Microglia from the contralateral hemisphere of mouse brain 24 hours after transient middle cerebral artery occlusion [1-292 of 9660]

Adult mice had a transient ischaemic stroke in the right hemisphere: a filament blocked the middle cerebral artery for one hour and was then withdrawn to let blood flow back. Microglia, the resident immune cells of the brain, were isolated 24 hours later from the opposite, non-ischaemic left hemisphere. This hemisphere serves as the within-animal comparison for microglia taken from the stroke-affected side.

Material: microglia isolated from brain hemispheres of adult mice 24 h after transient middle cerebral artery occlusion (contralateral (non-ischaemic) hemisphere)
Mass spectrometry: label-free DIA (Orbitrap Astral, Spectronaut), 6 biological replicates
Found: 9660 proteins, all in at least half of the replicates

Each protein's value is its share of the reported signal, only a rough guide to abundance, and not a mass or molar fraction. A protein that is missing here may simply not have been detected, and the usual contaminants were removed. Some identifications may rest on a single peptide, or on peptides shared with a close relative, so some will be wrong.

| rank | gene | share (%) |
| --- | --- | --- |
| 1 | H2ac4/H2ac6/H2ac7/… | 4 |
| 2 | H2bc7 | 3.9 |
| 3 | Actb | 2 |
| 4 | H4c1 | 1.9 |
| 5 | H3c1/H3c2 | 1.6 |
| 6 | Psap | 1.4 |
| 7 | Tmsb10 | 1.2 |
| 8 | Ctsd | 1 |
| 9 | H2bc14 | 0.92 |
| 10 | H1-3 | 0.81 |
| 11 | Ywhag | 0.58 |
| 12 | Gapdh | 0.57 |
| 13 | Ywhaz | 0.52 |
| 14 | Ppia | 0.52 |
| 15 | Atp5f1b | 0.45 |
| 16 | Hnrnpa2b1 | 0.44 |
| 17 | H2az1/H2az2 | 0.44 |
| 18 | Atp5f1a | 0.41 |
| 19 | Hnrnpl | 0.4 |
| 20 | Rps27a | 0.35 |
| 21 | Hnrnpa1 | 0.33 |
| 22 | Hsp90ab1 | 0.32 |
| 23 | Hmgb1 | 0.32 |
| 24 | Tubb4b | 0.32 |
| 25 | Anxa3 | 0.29 |
| 26 | Epdr1 | 0.29 |
| 27 | Cfl1 | 0.29 |
| 28 | Ywhae | 0.28 |
| 29 | Calm1/Calm2/Calm3 | 0.27 |
| 30 | Sod1 | 0.26 |
| 31 | Ldha | 0.26 |
| 32 | Slc25a5 | 0.24 |
| 33 | Coro1a | 0.24 |
| 34 | Aldoa | 0.24 |
| 35 | Tubb2a | 0.23 |
| 36 | Ptgr3 | 0.23 |
| 37 | Dpysl2 | 0.23 |
| 38 | Prdx1 | 0.22 |
| 39 | Grn | 0.21 |
| 40 | Ldhb | 0.21 |
| 41 | Calr | 0.2 |
| 42 | Hexb | 0.2 |
| 43 | H1-4 | 0.2 |
| 44 | Hnrnpa3 | 0.2 |
| 45 | Mdh1 | 0.19 |
| 46 | Lamc1 | 0.19 |
| 47 | Hnrnpk | 0.19 |
| 48 | Ptms | 0.19 |
| 49 | Pkm | 0.19 |
| 50 | Vdac2 | 0.18 |
| 51 | Hspe1 | 0.18 |
| 52 | Tpm3 | 0.18 |
| 53 | Ckb | 0.17 |
| 54 | Slc25a3 | 0.17 |
| 55 | Vdac1 | 0.17 |
| 56 | Eno1 | 0.17 |
| 57 | Pdia3 | 0.17 |
| 58 | Arhgap12 | 0.16 |
| 59 | Hnrnph1 | 0.16 |
| 60 | Ctsl | 0.16 |
| 61 | Ctsb | 0.16 |
| 62 | Prdx5 | 0.16 |
| 63 | Hspa8 | 0.16 |
| 64 | Aco2 | 0.16 |
| 65 | Anp32a | 0.16 |
| 66 | Aptx | 0.16 |
| 67 | Fus | 0.16 |
| 68 | Rab3d | 0.16 |
| 69 | Ywhab | 0.15 |
| 70 | Ywhaq | 0.15 |
| 71 | Lmnb1 | 0.15 |
| 72 | Vim | 0.15 |
| 73 | Atp1b1 | 0.15 |
| 74 | Arhgdia | 0.14 |
| 75 | Cotl1 | 0.14 |
| 76 | Hnrnpd | 0.14 |
| 77 | Canx | 0.14 |
| 78 | Cox7a2 | 0.14 |
| 79 | Atp5mc1 | 0.14 |
| 80 | Pfn1 | 0.13 |
| 81 | Hbb-b1 | 0.13 |
| 82 | Mdh2 | 0.13 |
| 83 | Lsm14a | 0.13 |
| 84 | Gnb1 | 0.13 |
| 85 | Hspa5 | 0.13 |
| 86 | Rbp1 | 0.13 |
| 87 | Ptma | 0.13 |
| 88 | Basp1 | 0.13 |
| 89 | Taldo1 | 0.12 |
| 90 | Marcks | 0.12 |
| 91 | Atp1a1 | 0.12 |
| 92 | Npm1 | 0.12 |
| 93 | Ncl | 0.12 |
| 94 | Asah1 | 0.12 |
| 95 | Nme1 | 0.12 |
| 96 | Anxa11 | 0.12 |
| 97 | Trmt6 | 0.12 |
| 98 | Cox7c | 0.12 |
| 99 | Rplp2 | 0.12 |
| 100 | Sh3bgrl3 | 0.12 |
| 101 | Bin1 | 0.12 |
| 102 | Myl6 | 0.11 |
| 103 | Atp5pd | 0.11 |
| 104 | Cox16 | 0.11 |
| 105 | Nme2 | 0.11 |
| 106 | Pebp1 | 0.11 |
| 107 | Dbi | 0.11 |
| 108 | Pgk1 | 0.11 |
| 109 | Cox4i1 | 0.11 |
| 110 | Ywhah | 0.11 |
| 111 | Tpi1 | 0.11 |
| 112 | Myl6b | 0.11 |
| 113 | Rab35 | 0.1 |
| 114 | Efhd2 | 0.1 |
| 115 | Lamp1 | 0.1 |
| 116 | Tmem245 | 0.1 |
| 117 | Anxa5 | 0.1 |
| 118 | Rab7a | 0.1 |
| 119 | Flnb | 0.1 |
| 120 | Tpp1 | 0.1 |
| 121 | Atp5pf | 0.098 |
| 122 | Srsf1 | 0.097 |
| 123 | Tardbp | 0.096 |
| 124 | Anp32b | 0.096 |
| 125 | Ddx17 | 0.095 |
| 126 | Set | 0.095 |
| 127 | Cryl1 | 0.092 |
| 128 | Dstn | 0.092 |
| 129 | Ppt1 | 0.09 |
| 130 | Cox5b | 0.09 |
| 131 | Hnrnpu | 0.09 |
| 132 | Rps18 | 0.09 |
| 133 | Aldh2 | 0.09 |
| 134 | Arhgdib | 0.089 |
| 135 | Hnrnpc | 0.089 |
| 136 | Vcp | 0.088 |
| 137 | Rab11b | 0.088 |
| 138 | Arsb | 0.088 |
| 139 | Ehd4 | 0.088 |
| 140 | Slc2a1 | 0.088 |
| 141 | Lama2 | 0.088 |
| 142 | Hsp90b1 | 0.087 |
| 143 | Sfpq | 0.087 |
| 144 | Cyb5a | 0.087 |
| 145 | Capza1 | 0.087 |
| 146 | Got2 | 0.086 |
| 147 | Hsp90aa1 | 0.086 |
| 148 | Atp1a2 | 0.086 |
| 149 | Lcp1 | 0.085 |
| 150 | Hadhb | 0.085 |
| 151 | Rgs10 | 0.084 |
| 152 | Akr1b1 | 0.084 |
| 153 | Hnrnpm | 0.084 |
| 154 | Rbmxl1 | 0.084 |
| 155 | Cbx3 | 0.083 |
| 156 | Slc25a4 | 0.083 |
| 157 | Srsf2 | 0.083 |
| 158 | Rps19 | 0.082 |
| 159 | Msn | 0.082 |
| 160 | Rap1a | 0.082 |
| 161 | Lmnb2 | 0.081 |
| 162 | Cndp2 | 0.08 |
| 163 | Aldh1l1 | 0.079 |
| 164 | Clic1 | 0.079 |
| 165 | Dynll1 | 0.078 |
| 166 | Pnp | 0.077 |
| 167 | Ttr | 0.077 |
| 168 | Fscn1 | 0.077 |
| 169 | Srsf3 | 0.077 |
| 170 | Cox6c | 0.077 |
| 171 | Rab1a | 0.076 |
| 172 | Arf1 | 0.076 |
| 173 | Rac1 | 0.076 |
| 174 | Gdi2 | 0.075 |
| 175 | Atp5me | 0.075 |
| 176 | St13 | 0.074 |
| 177 | Tkt | 0.074 |
| 178 | Hba | 0.074 |
| 179 | Ctsz | 0.074 |
| 180 | Myh11 | 0.074 |
| 181 | Ube2v1 | 0.074 |
| 182 | Krt8 | 0.073 |
| 183 | Ndufa4 | 0.073 |
| 184 | Eef1d | 0.073 |
| 185 | Cap1 | 0.073 |
| 186 | Atp5f1c | 0.073 |
| 187 | Clta | 0.072 |
| 188 | Impdh2 | 0.071 |
| 189 | Prdx6 | 0.071 |
| 190 | Ahcy | 0.071 |
| 191 | Tapbpl | 0.07 |
| 192 | H1-2 | 0.07 |
| 193 | Srsf7 | 0.07 |
| 194 | Idh3a | 0.07 |
| 195 | Prep | 0.069 |
| 196 | Mif | 0.069 |
| 197 | Ran | 0.069 |
| 198 | Hnrnpf | 0.069 |
| 199 | Cs | 0.069 |
| 200 | Gnai2 | 0.069 |
| 201 | Cycs | 0.068 |
| 202 | Prdx2 | 0.068 |
| 203 | Rpsa | 0.068 |
| 204 | Cdc42 | 0.068 |
| 205 | Psme1 | 0.068 |
| 206 | Cox5a | 0.066 |
| 207 | Myl12b | 0.066 |
| 208 | Prpf19 | 0.065 |
| 209 | Sarnp | 0.065 |
| 210 | Eif5a | 0.064 |
| 211 | Cltc | 0.064 |
| 212 | Pdgfrb | 0.064 |
| 213 | Mtatp8 | 0.063 |
| 214 | S100a9 | 0.063 |
| 215 | Slc12a2 | 0.063 |
| 216 | Tubb5 | 0.062 |
| 217 | Hmga1 | 0.062 |
| 218 | Acaa2 | 0.062 |
| 219 | Pgam2 | 0.062 |
| 220 | Wdr1 | 0.062 |
| 221 | Aif1 | 0.061 |
| 222 | Uqcrc2 | 0.061 |
| 223 | Crip2 | 0.06 |
| 224 | Txn | 0.06 |
| 225 | Rps13 | 0.06 |
| 226 | Uqcrb | 0.06 |
| 227 | Oxct1 | 0.06 |
| 228 | Hmgb2 | 0.06 |
| 229 | Atox1 | 0.06 |
| 230 | P4hb | 0.06 |
| 231 | Rab5b | 0.06 |
| 232 | Mtco2 | 0.06 |
| 233 | Park7 | 0.06 |
| 234 | H2ax | 0.059 |
| 235 | Pdia6 | 0.059 |
| 236 | Arpc1b | 0.058 |
| 237 | Dhx9 | 0.058 |
| 238 | Idh2 | 0.058 |
| 239 | Nup85 | 0.058 |
| 240 | Gstk1 | 0.058 |
| 241 | Dcaf10 | 0.058 |
| 242 | Pld3 | 0.058 |
| 243 | Rps12 | 0.057 |
| 244 | Sdha | 0.057 |
| 245 | Lasp1 | 0.057 |
| 246 | Sod2 | 0.057 |
| 247 | Ptbp1 | 0.057 |
| 248 | Srsf4 | 0.057 |
| 249 | Ptgs1 | 0.057 |
| 250 | Mapk3 | 0.056 |
| 251 | Ndufa6 | 0.056 |
| 252 | Sf3a1 | 0.055 |
| 253 | Arpc2 | 0.055 |
| 254 | Prdx3 | 0.055 |
| 255 | Uqcrc1 | 0.055 |
| 256 | Rdx | 0.055 |
| 257 | Atp5pb | 0.055 |
| 258 | Actr3 | 0.054 |
| 259 | Rab4a | 0.054 |
| 260 | Eif4a1 | 0.054 |
| 261 | Nono | 0.054 |
| 262 | Ddx5 | 0.053 |
| 263 | Krt18 | 0.053 |
| 264 | Gnb2 | 0.053 |
| 265 | Crybb1 | 0.053 |
| 266 | Grb14 | 0.053 |
| 267 | Trmt10b | 0.053 |
| 268 | Dpysl3 | 0.053 |
| 269 | Dlst | 0.052 |
| 270 | Hspd1 | 0.052 |
| 271 | Glul | 0.052 |
| 272 | Atp5f1d | 0.052 |
| 273 | Khsrp | 0.051 |
| 274 | Sumo2 | 0.051 |
| 275 | Kctd12 | 0.051 |
| 276 | Nfil3 | 0.05 |
| 277 | Hsd17b4 | 0.05 |
| 278 | Dpp3 | 0.049 |
| 279 | Dynll2 | 0.049 |
| 280 | Pcbp2 | 0.049 |
| 281 | Osbpl2 | 0.049 |
| 282 | Ppib | 0.049 |
| 283 | H1-0 | 0.049 |
| 284 | Arhgap5 | 0.049 |
| 285 | Gmfb | 0.049 |
| 286 | Hadh | 0.049 |
| 287 | Ddx39b | 0.048 |
| 288 | Rps14 | 0.048 |
| 289 | Pdia4 | 0.048 |
| 290 | Rack1 | 0.048 |
| 291 | Lcp2 | 0.048 |
| 292 | Slc30a6 | 0.048 |

Lysosomal proteins that microglia express strongly rank high, including prosaposin, cathepsin D, beta-hexosaminidase subunit beta and progranulin, along with the leukocyte actin regulator coronin-1A. Core histones are among the most abundant proteins, as is common in whole-cell preparations.